# Vacuolar proton pump subunit B (ATP6V1B2), Macaca fascicularis [A0A2K5U1F8]

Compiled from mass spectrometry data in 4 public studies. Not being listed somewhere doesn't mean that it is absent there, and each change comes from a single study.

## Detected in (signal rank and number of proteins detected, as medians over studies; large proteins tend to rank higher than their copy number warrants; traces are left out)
- cerebral cortex	rank 80 of 5300 (1 study)
- spinal cord	rank 160 of 5200 (1 study)
- liver	rank 1300 of 4300 (1 study)
- sperm	rank 800 of 1500 (1 study)

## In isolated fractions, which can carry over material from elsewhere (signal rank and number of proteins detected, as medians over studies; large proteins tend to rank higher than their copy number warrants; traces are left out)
- cerebral cortex, synaptosomes	rank 150 of 7900 (1 study)